# Caenorhabditis elegans fkb-7 FK506-Binding protein family

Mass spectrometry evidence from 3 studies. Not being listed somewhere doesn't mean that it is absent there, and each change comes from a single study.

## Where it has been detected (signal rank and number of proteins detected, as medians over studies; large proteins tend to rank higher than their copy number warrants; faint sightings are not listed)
- dauer larva — no. 2000 of 3100 (1 study)
- whole animal — no. 2900 of 6000 (1 study)
- whole organism — no. 3500 of 5300 (1 study)

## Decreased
- L3 larvae (exiting dauer) vs dauer larvae — whole daf-2(e1370) mutant Caenorhabditis elegans larvae — quantified only in dauer (n=3)